# LOC106568976 – Gelsolin-like, Salmo salar

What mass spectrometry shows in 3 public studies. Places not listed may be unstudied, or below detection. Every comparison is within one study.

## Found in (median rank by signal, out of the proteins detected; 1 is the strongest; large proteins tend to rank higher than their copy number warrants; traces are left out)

• skin mucus | #75 of 860 (1 study)
• pituitary gland | #600 of 9400 (1 study)
• blood serum | #280 of 440 (1 study)
• telencephalon | #2100 of 9700 (1 study)
• medulla oblongata | #2400 of 9100 (1 study)
• optic tectum | #3200 of 9400 (1 study)
• cerebellum | #4800 of 9300 (1 study)